# Triticum aestivum LOC123046228, 40S ribosomal protein S17

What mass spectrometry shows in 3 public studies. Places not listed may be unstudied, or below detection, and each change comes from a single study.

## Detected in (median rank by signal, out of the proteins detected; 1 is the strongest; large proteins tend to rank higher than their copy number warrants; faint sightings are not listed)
* root — no. 130 of 6100 (1 study)
* sourdough (microbial community with Triticum aestivum) — no. 260 of 2500 (1 study)
* wheat flour — no. 340 of 1900 (1 study)
* leaf — no. 1400 of 4100 (1 study)